# Mus musculus Leg1, Protein LEG1 homolog

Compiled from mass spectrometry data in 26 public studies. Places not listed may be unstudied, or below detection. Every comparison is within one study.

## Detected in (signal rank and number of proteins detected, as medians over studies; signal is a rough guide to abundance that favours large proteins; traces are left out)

• lacrimal gland [rank 6 of 1500 (1 study)]
• saliva [rank 27 of 2700 (1 study)]
• tear fluid [rank 32 of 1300 (2 studies, 15 to 49)]
• feces (microbial community with Mus musculus) [rank 25 of 500 (4 studies, 17 to 150)]
• urine [rank 43 of 420 (9 studies, middle half 25 to 70)]
• oral lavage [rank 30 of 200 (1 study)]
• feces [rank 80 of 560 (2 studies, 74 to 86)]
• sublingual gland [rank 720 of 3900 (1 study)]
• cecal contents (microbial community with Mus musculus) [rank 760 of 1800 (1 study)]
• submandibular gland [rank 1200 of 3900 (1 study)]
• intestine [rank 3100 of 7800 (2 studies, 2700 to 3600)]
• cecal microbiota (microbial community with Mus musculus) [rank 2900 of 5900 (1 study)]
• cecum [rank 2900 of 4200 (1 study)]
• stomach [rank 4500 of 7700 (1 study)]

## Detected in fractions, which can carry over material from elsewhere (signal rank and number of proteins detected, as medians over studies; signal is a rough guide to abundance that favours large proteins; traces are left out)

• feces, extracellular proteins (Mus musculus with microbial community) [rank 15 of 370 (1 study)]

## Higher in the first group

• corneal abrasion (18 h) vs basal, in Pax6+/- mutant mice — tears of adult female mice — 2.8-fold (n=5)

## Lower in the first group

• Pax6+/- mutant vs Pax6+/+ control, basal tears — tears of adult female mice — 3.2-fold (n=5)
• female vs male, in young mice — tear fluid of C57BL/6 mice — 39-fold (n=9)
• female vs male, in aged mice — tear fluid of C57BL/6 mice — 19-fold (n=9)
• 4 weeks of hormone pellet vs before treatment — urine of mice — 4.1-fold (n=8)